SAOUHSC_00973 (Uncharacterized protein), Staphylococcus aureus

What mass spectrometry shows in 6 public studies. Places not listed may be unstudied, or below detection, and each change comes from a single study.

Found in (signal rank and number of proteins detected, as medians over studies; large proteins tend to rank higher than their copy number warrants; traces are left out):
- cultured cells | #700 of 1500 (5 studies, 290 to 920)

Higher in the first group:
- ciprofloxacin-resistant vs ciprofloxacin-sensitive strain, both in TSB medium — ciprofloxacin-resistant Staphylococcus aureus (strain NCTC 8325 background) vs ciprofloxacin-sensitive Staphylococcus aureus (strain NCTC 8325 background) — 1.9× (n=3)
- monensin-resistant mutant 1 vs susceptible parent strain — Staphylococcus aureus USA300 JE2 strains grown in Mueller-Hinton broth — 1.4× (n=2)
- monensin-resistant mutant 3 vs susceptible parent strain — Staphylococcus aureus USA300 JE2 strains grown in Mueller-Hinton broth — 2× (n=2)